Serine/threonine-protein kinase Nek9 (Nek9), Mus musculus

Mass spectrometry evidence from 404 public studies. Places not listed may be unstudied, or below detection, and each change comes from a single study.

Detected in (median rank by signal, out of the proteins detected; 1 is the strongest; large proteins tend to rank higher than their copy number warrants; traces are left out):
• B16-F10 cells | rank 910 of 7400 (1 study)
• GT1-7 cells | rank 670 of 3700 (1 study)
• embryo head | rank 1000 of 7400 (1 study)
• cortical astrocytes | rank 990 of 6500 (1 study)
• lens fiber cells | rank 590 of 2300 (1 study)
• nucleus pulposus | rank 930 of 4300 (1 study)
• lens | rank 790 of 3100 (2 studies, 650 to 920)
• B16 cells | rank 1200 of 5600 (1 study)
• liver sinusoidal endothelial cells | rank 1400 of 6500 (1 study)
• mini-oocytes | rank 1400 of 6000 (1 study)
• thoracic aorta | rank 1700 of 7900 (1 study)
• somites | rank 1600 of 7500 (1 study)
• lung fibroblasts | rank 1600 of 7100 (1 study)
• anterior presomitic mesoderm | rank 1600 of 7500 (1 study)
• quadriceps muscle | rank 1200 of 4000 (3 studies, 740 to 2100)
• posterior presomitic mesoderm | rank 1700 of 7400 (1 study)
• lung neutrophils | rank 1300 of 4200 (1 study)
• B cells | rank 1600 of 6000 (3 studies, 660 to 2300)
• blood progenitor cells | rank 1900 of 8300 (1 study)
• N9 microglia | rank 1600 of 6300 (1 study)
• spinal cord neural stem cells | rank 1500 of 5400 (1 study)
• rectus femoris muscle | rank 1100 of 2700 (1 study)
• Hoxb8-derived macrophages | rank 1500 of 5100 (2 studies, 1200 to 1800)
• glomeruli | rank 2200 of 9700 (1 study)
• Th17 cells | rank 1700 of 6000 (1 study)
• skin fibroblasts | rank 1600 of 5400 (1 study)
• tenocytes | rank 1800 of 6200 (1 study)
• RAW264.7 cells | rank 1600 of 5100 (4 studies, 670 to 2300)
• neocortex | rank 1700 of 5100 (1 study)
• spleen B cells | rank 1800 of 5900 (2 studies, 1600 to 1900)
• visceral adipose tissue | rank 1900 of 6400 (2 studies, 1300 to 2500)
• spinal cord macrophages | rank 2200 of 8400 (1 study)
• AML cells | rank 1800 of 5600 (1 study)
• lung | rank 1900 of 6300 (15 studies, middle half 1800 to 2400)
• skeletal muscle | rank 1500 of 3700 (12 studies, middle half 1400 to 1600)
• subcutaneous adipose tissue | rank 2000 of 6200 (2 studies, 1400 to 2600)
• bEnd.3 cells | rank 1800 of 5300 (2 studies, 1700 to 2000)
• bone marrow-derived macrophages | rank 1900 of 5600 (10 studies, middle half 1700 to 2200)
• NSC-34 cells | rank 2000 of 6300 (1 study)
• marginal zone B cells | rank 1800 of 4900 (1 study)
• activated B cells | rank 2300 of 7800 (2 studies, 2100 to 2400)
• splenic marginal zone B cells | rank 1800 of 4900 (1 study)
• spleen T cells | rank 1500 of 3300 (1 study)
• fibroblasts | rank 2300 of 7900 (1 study)
• activated CD4+ T cells | rank 1800 of 4600 (2 studies, 1600 to 2000)
• liver endothelial cells | rank 1700 of 4100 (1 study)
• head | rank 2000 of 5800 (1 study)
• bone marrow neutrophils | rank 1700 of 4100 (2 studies, 1300 to 2200)
• gastrocnemius muscle | rank 1600 of 3400 (5 studies, 920 to 2100)
• podocytes | rank 2000 of 5500 (2 studies, 1900 to 2100)
• Ba/F3 cells | rank 2000 of 5300 (2 studies, 1900 to 2000)
• cardiac outflow tract | rank 2100 of 6200 (1 study)
• primary myoblasts | rank 2100 of 6000 (1 study)
• diaphragm | rank 2100 of 6100 (1 study)
• naive CD4+ T cells | rank 1800 of 4200 (2 studies, 1500 to 2000)
• activated splenocytes | rank 1900 of 5000 (1 study)
• NCU10K cells | rank 1600 of 3600 (1 study)
• CD4+ T cells | rank 2300 of 7100 (7 studies, 1900 to 2900)
• lymph node T cells | rank 2300 of 7000 (1 study)
• MutuDC cells | rank 2200 of 6400 (1 study)
• cancer-associated fibroblasts | rank 2100 of 5500 (1 study)
• LLC cells | rank 2100 of 5500 (1 study)
• spleen | rank 2400 of 7000 (10 studies, middle half 1800 to 2900)
• IMG microglial cells | rank 2500 of 7700 (2 studies, 2100 to 2900)
• T cells | rank 2400 of 6800 (2 studies, 2100 to 2600)
• kidney glomerulus | rank 2700 of 8800 (1 study)
• preosteoclasts | rank 2100 of 5600 (1 study)
• soleus muscle | rank 2000 of 4800 (5 studies, 1500 to 3100)
• alveolar macrophages | rank 1800 of 4000 (1 study)
• naive CD8+ T cells | rank 2000 of 4700 (2 studies, 1900 to 2100)
• natural killer cells | rank 1900 of 4600 (2 studies, 1700 to 2200)
• astrocytes | rank 2400 of 6800 (2 studies, 1400 to 3400)
• peritoneal macrophages | rank 2400 of 6800 (1 study)
• gonadal adipose tissue | rank 2400 of 6400 (1 study)
• bone marrow monocytes | rank 1900 of 4100 (1 study)
• tibialis anterior muscle | rank 1400 of 2300 (2 studies, 1000 to 1900)
• tail tendon | rank 1500 of 2300 (1 study)
• cultured microglia | rank 2500 of 7000 (1 study)
• pericytes | rank 2100 of 5000 (1 study)
• round spermatids | rank 2600 of 7000 (1 study)
• colon | rank 2900 of 8800 (3 studies, 1900 to 3700)
• leukemia stem cells | rank 2400 of 6100 (2 studies, 1900 to 2900)
• sciatic nerve | rank 2500 of 6700 (4 studies, 1400 to 2800)
• dorsal root ganglion | rank 2800 of 7900 (3 studies, 1200 to 3400)
• right atrium | rank 2300 of 5500 (2 studies)
• Hepa 1-6 cells | rank 2800 of 7800 (1 study)
• cytotoxic T cells | rank 2600 of 6600 (5 studies, 1100 to 2900)
• muscle | rank 1900 of 3500 (1 study)
• pancreatic islets | rank 2700 of 7200 (4 studies, 2500 to 3400)
• microglia | rank 2500 of 6100 (8 studies, middle half 2300 to 2700)
• macrophages | rank 2400 of 5500 (2 studies, 1600 to 3200)
• peritoneal mast cells | rank 2200 of 4700 (1 study)
• heart left ventricle | rank 2300 of 5000 (3 studies, 1500 to 2400)
• bone marrow | rank 2800 of 7600 (2 studies, 2500 to 3200)
• ML-1 cells | rank 2700 of 7000 (1 study)
• pancreatic cancer cells | rank 2800 of 7100 (1 study)
• lineage-negative bone marrow cells | rank 2100 of 4000 (1 study)
• synovial fluid cells | rank 1800 of 3100 (1 study)
• Th2 cells | rank 2800 of 7200 (2 studies, 2500 to 3200)
• aorta | rank 2200 of 4400 (3 studies, 1700 to 2400)
• J774A.1 cells | rank 2600 of 5900 (1 study)
• testis | rank 2700 of 6600 (6 studies, 2000 to 3300)
• forebrain | rank 2900 of 7600 (1 study)
• peritoneal exudate cells | rank 2300 of 4700 (1 study)
• left atrium | rank 2500 of 5300 (2 studies, 2400 to 2500)
• mesangial cells | rank 2000 of 3500 (1 study)
• blood myeloid cells | rank 2600 of 6000 (1 study)
• muscle stem cells | rank 2600 of 5900 (2 studies, 2400 to 2800)
• retinal progenitor cells | rank 2400 of 4700 (1 study)
• superior mesenteric artery | rank 1700 of 2400 (1 study)
• preCFU-E bone marrow progenitors | rank 2300 of 4400 (1 study)
• glomerulus | rank 2700 of 6300 (3 studies, 2700 to 3500)
• submandibular gland | rank 2100 of 3600 (1 study)
• calvarial osteoblasts | rank 2400 of 4800 (1 study)
• ovary | rank 2900 of 6900 (2 studies, 2600 to 3100)
• neural stem cells | rank 2800 of 6500 (2 studies, 2600 to 3000)
• preMegE bone marrow progenitors | rank 2200 of 4200 (1 study)
• bone marrow-derived dendritic cells | rank 2000 of 3200 (1 study)
• glomerular endothelial cells | rank 2200 of 4000 (1 study)
• NIH-3T3 cells | rank 2600 of 5700 (5 studies, 2000 to 3300)
• nucleus accumbens | rank 2600 of 5400 (1 study)
• MH22a cells | rank 2800 of 6300 (1 study)
• Hoxb8-derived neutrophils | rank 2200 of 3900 (1 study)
• immortalized bone marrow-derived macrophages | rank 2500 of 5100 (3 studies, 1300 to 2600)
• embryonic fibroblasts | rank 2900 of 6600 (16 studies, middle half 2300 to 3200)
• 3T3-L1 adipocytes | rank 1900 of 3000 (1 study)
• intestine | rank 3100 of 7600 (3 studies, 2800 to 4100)
• CD8+ T cells | rank 2900 of 6700 (12 studies, middle half 2200 to 3500)
• thymus | rank 3200 of 7800 (3 studies, 1800 to 3300)
• cortical cultures | rank 2400 of 4200 (1 study)
• large intestine | rank 3100 of 7300 (1 study)
• gonadal white adipocytes | rank 3200 of 7600 (1 study)
• heart | rank 2500 of 4500 (17 studies, middle half 1900 to 3000)
• spermatogonia | rank 3100 of 7300 (1 study)
• midbrain | rank 2600 of 5100 (1 study)
• subcutaneous white adipose tissue | rank 2900 of 6100 (3 studies, 2300 to 3100)
• cardiomyocytes | rank 2800 of 5800 (2 studies, 2400 to 3300)
• right ventricle | rank 2600 of 4900 (3 studies, 2400 to 2800)
• adipose tissue | rank 3100 of 6500 (1 study)
• T-cell blasts | rank 2400 of 4100 (1 study)
• cortico-hippocampal neurons | rank 2400 of 4000 (1 study)
• cortical neurons (Mus musculus with West Nile virus) | rank 2600 of 4800 (1 study)
• thalamus | rank 3600 of 8800 (1 study)
• embryonic cerebral cortex | rank 3000 of 6200 (2 studies, 2900 to 3100)
• epididymal white adipose tissue | rank 2800 of 5500 (4 studies, 2200 to 3100)
• colon epithelial cells | rank 3200 of 6800 (3 studies, 3100 to 3900)
• left ventricle | rank 2700 of 4900 (4 studies, 2400 to 3100)
• cortical cultures (Mus musculus with Human alphaherpesvirus 1) | rank 2500 of 4100 (1 study)
• sublingual gland | rank 2400 of 3900 (1 study)
• hippocampal neurons | rank 3400 of 7300 (2 studies, 3300 to 3500)
• pancreatic epithelial cells | rank 2900 of 5400 (1 study)
• stomach | rank 3500 of 7700 (3 studies, 2800 to 3600)
• brown adipose tissue | rank 2900 of 5300 (6 studies, 1500 to 3400)
• induced regulatory T cells | rank 2400 of 3800 (1 study)
• embryo | rank 2900 of 5400 (2 studies, 2300 to 3600)
• fetal liver HSPCs | rank 2500 of 3800 (1 study)
• lung tumor | rank 2800 of 5000 (2 studies, 2800 to 2900)
• brain endothelial cells | rank 3200 of 6400 (2 studies, 3000 to 3500)
• osteoclasts | rank 2400 of 3400 (1 study)
• spinal cord stem cell cultures | rank 2800 of 4900 (1 study)
• spermatocytes | rank 3400 of 7000 (1 study)
• BMA3.1A7 cells | rank 3100 of 5500 (1 study)
• blood basophils | rank 2500 of 3700 (1 study)
• hematopoietic progenitor cells | rank 3400 of 6600 (1 study)
• inhibitory forebrain neurons | rank 2600 of 3800 (1 study)
• prefrontal cortex | rank 3400 of 6400 (1 study)
• splenic red pulp macrophages | rank 3400 of 6400 (1 study)
• hippocampus | rank 3400 of 6500 (7 studies, 2300 to 5100)
• mast cells | rank 3400 of 6600 (1 study)
• jejunum | rank 3700 of 7600 (2 studies, 3600 to 3900)
• BV-2 cells | rank 3400 of 6200 (3 studies, 2600 to 3600)
• kidney | rank 3500 of 6600 (13 studies, middle half 3300 to 3800)
• iKras PDAC cells | rank 3100 of 5100 (1 study)
• immortalized macrophages | rank 3000 of 4900 (1 study)
• liver | rank 3300 of 6000 (39 studies, middle half 2900 to 3600)
• C2C12 cells | rank 3400 of 6100 (2 studies, 2700 to 4000)
• embryonic stem cells | rank 3700 of 7200 (7 studies, 2600 to 5200)
• MIN6 cells | rank 4000 of 8300 (1 study)
• bone marrow inflammatory monocytes | rank 3600 of 6700 (1 study)
• Hoxb8 progenitor cells | rank 3000 of 4800 (1 study)
• paw skin | rank 3700 of 6900 (2 studies, 3500 to 3800)
• cecum | rank 2900 of 4200 (1 study)
• pancreatic cancer organoids | rank 3200 of 5100 (1 study)
• retina | rank 3500 of 6100 (3 studies, 3500 to 4100)
• forearm bone | rank 3600 of 6400 (1 study)
• bone marrow pro/pre-B cells | rank 2900 of 4200 (1 study)
• striatum | rank 3500 of 6100 (4 studies, 3000 to 3900)
• mIMCD-3 cells | rank 3200 of 5100 (2 studies, 2800 to 3700)
• cerebellum | rank 3700 of 6700 (4 studies, 2200 to 4700)
• pelvis | rank 3500 of 6100 (1 study)
• hypothalamus | rank 3900 of 7100 (3 studies, 3700 to 4700)
• calvaria | rank 3100 of 4600 (1 study)
• brain | rank 3800 of 6800 (18 studies, middle half 3000 to 4200)
• γδT17 cells | rank 3700 of 6100 (1 study)
• colon (Mus musculus with Citrobacter rodentium) | rank 3200 of 4700 (1 study)
• gastruloids | rank 3500 of 5000 (1 study)
• small cell lung cancer cells | rank 3700 of 5700 (1 study)
• femur | rank 3900 of 6200 (1 study)
• E0771 cells | rank 3800 of 6000 (1 study)
• C2C12 myotubes | rank 3700 of 5400 (2 studies, 2500 to 4800)
• hepatoma cells | rank 4700 of 8600 (1 study)
• small intestine | rank 4200 of 6900 (1 study)
• lung adenocarcinoma cells | rank 3800 of 5500 (1 study)
• cortical neurons | rank 4000 of 6000 (5 studies, 2500 to 5100)
• cerebral cortex | rank 4300 of 6800 (3 studies, 4100 to 5500)
• distal colon | rank 4100 of 6000 (1 study)
• primary neurons | rank 5200 of 9200 (1 study)
• pancreas | rank 5000 of 7400 (2 studies, 4900 to 5100)

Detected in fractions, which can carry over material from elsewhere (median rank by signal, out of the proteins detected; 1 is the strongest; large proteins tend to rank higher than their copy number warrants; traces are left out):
• gastrocnemius muscle, soluble fraction | rank 400 of 4300 (1 study)
• primary myoblasts, cytoplasm | rank 910 of 3800 (1 study)
• astrocytes, culture medium | rank 940 of 3400 (1 study)
• bone marrow, cytoplasm | rank 1400 of 7300 (1 study)
• heart left ventricle, soluble fraction | rank 1500 of 5500 (1 study)
• small intestinal epithelial cells, cytosol | rank 1500 of 4900 (1 study)

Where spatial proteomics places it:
• cytoplasm | liver

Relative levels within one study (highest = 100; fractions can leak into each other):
• skeletal muscle 100, lung 71, spleen 57, gonadal adipose tissue 54, down to heart 24
• sciatic nerve 100, dorsal root ganglion 86, dorsal spinal cord 54, paw skin 49
• fractions of neural stem cells: cytosol 100, whole 66, nucleus 9
• fractions of 4T1 cells: small extracellular vesicles 100, large extracellular vesicles 92, blebbisomes 48, 2800 g pellet 42, down to motile vesicles 20

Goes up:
• mouse oocytes and preimplantation embryos; 8-cell embryo vs 4-cell embryo: quantified only in 8-cell (n=3)
• secreted proteins in concentrated culture supernatant of mouse 9091 pancreatic cancer cells; trametinib plus nintedanib (3 days) vs untreated: 2.1-fold (n=3)
• secreted proteins in concentrated culture supernatant of mouse 9091 pancreatic cancer cells; trametinib plus nintedanib (7 days) vs untreated: 2.2-fold (n=3)
• primary B cells from mouse lymph nodes, activated in culture; rapamycin vs no rapamycin, both with anti-IgM + anti-CD40 + IL-4: 1.7-fold (n=3)
• mouse EPP2 pancreatic cancer cells with doxycycline-induced Cas9; 50 nM rapamycin (40 h) vs DMSO in Ctu1 knockout cells: 1.5-fold (n=5)
• mouse EPP2 pancreatic cancer cells with doxycycline-induced Cas9; 50 nM rapamycin (40 h) vs DMSO in Elp3 knockout cells: 1.5-fold (n=5)
• mouse embryonic stem cell-derived gastruloids; 120 h vs 0 h: 1.8-fold (n=3)
• mouse embryonic stem cell-derived gastruloids; 96 h vs 0 h: 1.5-fold (n=3)
• neutrophils differentiated from mouse Hoxb8 cells for 4 days vs mouse Hoxb8 cell-derived progenitors, before differentiation; day 4 neutrophils vs day 0 progenitors, control cells: 1.7-fold (n=3)
• mouse kidney medullary (KM) cells; ethanol vs untreated, in wild-type cells: quantified only in WT EtOH (n=3)
• whole lenses of postnatal day 30 C57BL/6J mice vs whole lenses of postnatal day 1 C57BL/6J mice; postnatal day 30 vs postnatal day 1, wild type: 1.5-fold (n=3)
• quiescent primary lung fibroblasts from mice, grown to confluence in culture; 32 °C vs 37 °C, both in 350 mOsm/l medium: 1.3-fold (n=2)
• oocyte-like cells (mini-oocytes) induced in culture from mouse embryonic stem cells vs fully grown oocytes collected from ovaries of mice; 4F mini-oocytes (day 21) vs in vivo fully grown oocytes: 7.5-fold (n=3)
• oocyte-like cells (mini-oocytes) induced in culture from mouse embryonic stem cells vs fully grown oocytes collected from ovaries of mice; 8F mini-oocytes (day 21) vs in vivo fully grown oocytes: 7.6-fold (n=3)
• sorted male germ cells from mouse testis; zygotene vs leptotene spermatocytes: 2.1-fold (n=3)

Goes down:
• B cells purified from lymph nodes of adult C57BL/6 mice; anti-IgM + anti-CD40 (40 h) vs naive: 1.7-fold (n=3)
• B cells purified from lymph nodes of adult C57BL/6 mice; anti-IgM + anti-CD40 + IL-4 (40 h) vs naive: 1.7-fold (n=3)
• B cells purified from lymph nodes of adult C57BL/6 mice; anti-IgM + IL-4 (40 h) vs naive: 1.6-fold (n=3)
• primary CD4+ T cells from mice transduced with an empty vector; CD3/CD28 activation for 48 h vs non-stimulated, empty vector: 1.7-fold (n=4)
• CD8+ T cells from wild-type mice; CD3/CD28 stimulation for 48 h vs not stimulated, Foxk1 knockout: 1.7-fold (n=4)
• EpCAM+ colonic epithelial cells sorted from distal colon of C57BL/6 mice; wild-type C. rodentium-attached cells (6 dpi) vs uninfected: 1.4-fold (n=3)
• EpCAM+ colonic epithelial cells sorted from distal colon of C57BL/6 mice; CRM12 C. rodentium-attached cells (6 dpi) vs uninfected: 1.5-fold (n=3)
• gastrocnemius muscle of adult male mice; COX10 knockout vs wild type: 3.2-fold (n=3)
• immortalized bone-marrow-derived macrophages from mice; Pam3CSK4 (100 ng/mL, 6 h) vs untreated: 1.6-fold (n=3)
• immortalized bone-marrow-derived macrophages from mice; Pam3CSK4 priming then transfected Kdo2-lipid A vs untreated: 1.7-fold (n=3)
• mouse embryonic fibroblast (MEF) cells; osmotic stress (sucrose 450 mosm/L, 24 h) vs control medium, both mock transfected: 1.7-fold (n=5)
• neocortex lysate of CD-1 mice; E15.5 vs E14: 1.7-fold (n=3)
• oocytes isolated from mouse ovaries; postnatal day 10 vs day 5: 1.7-fold (n=6)
• oocytes isolated from mouse ovaries; postnatal day 15 vs day 10: 4.2-fold (n=6)
• cultured NG2-positive pericytes from mouse skin; siRNA knockdown vs negative control siRNA: 1.5-fold (n=3)

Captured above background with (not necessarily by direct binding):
• pull-downs with biotinylated peptides from sciatic nerve axoplasm of mice; R3 peptide pull-down vs A3 control peptide pull-down: quantified only in R3 peptide (n=3)
• pull-downs with biotinylated peptides from sciatic nerve axoplasm of mice; R4 peptide pull-down vs N4 control peptide pull-down: quantified only in R4 peptide (n=3)

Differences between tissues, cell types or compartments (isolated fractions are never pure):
• extracellular vesicles from mouse 4T1 breast cancer cells; MoVes vs small EVs: 4.3-fold lower (n=3)
• extracellular vesicles from mouse 4T1 breast cancer cells; MoVes vs large EVs: 5.4-fold lower (n=3)
• Mus musculus; dorsal spinal cord vs dorsal root ganglia: 1.6-fold lower (n=6)
• Mus musculus nuclear extract; lung vs liver, ZT7: 2-fold higher (n=3)
• mouse neural stem cells; nucleus vs whole cell input: 7.6-fold lower (n=4)
• mouse neural stem cells; nucleus vs cytosol: 12-fold lower (n=4)

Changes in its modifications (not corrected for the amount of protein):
• S13 phosphorylation (Q8K1R7): mouse Ba/F3 pro-B cells expressing JAK2; JAK2 V617F vs wild-type JAK2, both untreated: 3-fold higher (n=4)
• S20 phosphorylation (Q8K1R7): mouse Ba/F3 pro-B cells expressing JAK2; EPO vs untreated, wild-type JAK2: 1.8-fold higher (n=4)
• S834 phosphorylation (Q8K1R7): 3T3-L1 adipocytes differentiated in culture from fibroblasts; insulin stimulation vs no insulin, both untreated: 5.5-fold higher (n=4)
• S834 phosphorylation (Q8K1R7): mouse 3T3-L1 adipocytes differentiated in culture; insulin (100 nM, 10 min) vs no insulin, in control cells: 2.7-fold higher (n=6)
• S834 phosphorylation (Q8K1R7): mouse 3T3-L1 adipocytes differentiated in culture; insulin (100 nM, 10 min) vs no insulin, in MPQ-treated cells: 2.5-fold higher (n=4)
• S834 phosphorylation (Q8K1R7): mouse 3T3-L1 adipocytes differentiated in culture; chronic insulin vs untreated, both insulin-stimulated: 2.5-fold lower (n=4)
• S834 phosphorylation (Q8K1R7): mouse 3T3-L1 adipocytes differentiated in culture; TNF vs untreated, both insulin-stimulated: 1.5-fold lower (n=4)
• S834 phosphorylation (Q8K1R7): mouse Ba/F3 cells expressing FLT3-ITD with the insertion in the juxtamembrane domain; quizartinib (24 h) vs untreated: 3-fold lower (n=4)
• S839 phosphorylation (Q8K1R7): mouse 3T3-L1 adipocytes differentiated in culture; insulin (100 nM, 10 min) vs no insulin, in control cells: 4.2-fold higher (n=6)
• S839 phosphorylation (Q8K1R7): mouse 3T3-L1 adipocytes differentiated in culture; chronic insulin vs untreated, both insulin-stimulated: 3.4-fold lower (n=4)
• T333 phosphorylation (Q8K1R7): mouse 3T3-L1 adipocytes differentiated in culture; insulin (100 nM, 10 min) vs no insulin, in control cells: 6.7-fold higher (n=6)
• T333 phosphorylation (Q8K1R7): mouse 3T3-L1 adipocytes differentiated in culture; insulin (100 nM, 10 min) vs no insulin, in MPQ-treated cells: 14-fold higher (n=4)
• T333 phosphorylation (Q8K1R7): mouse 3T3-L1 adipocytes differentiated in culture; insulin (100 nM, 10 min) vs no insulin, in antimycin A-treated cells: 8.1-fold higher (n=4)
• T333 phosphorylation (Q8K1R7): mouse 3T3-L1 adipocytes differentiated in culture; chronic insulin vs untreated, both insulin-stimulated: 7.7-fold lower (n=4)
• T333 phosphorylation (Q8K1R7): mouse 3T3-L1 adipocytes differentiated in culture; TNF vs untreated, both insulin-stimulated: 1.9-fold lower (n=4)
• T333 phosphorylation (Q8TD19): Erk1-knockout, Erk2-null mouse embryonic stem cells expressing analogue-sensitive Erk2 Q103A and inducible cRAF-ErT2; 4OHT induction of cRAF-ErT2 (2 h) vs non-induced, both with DMSO: 2-fold higher (n=3)
• T930 phosphorylation (Q8K1R7): hippocampus of adult male C57BL/6N mice; pilocarpine-induced status epilepticus vs mock treatment, both 24 h after, diazepam given to both: 1.6-fold higher (n=4)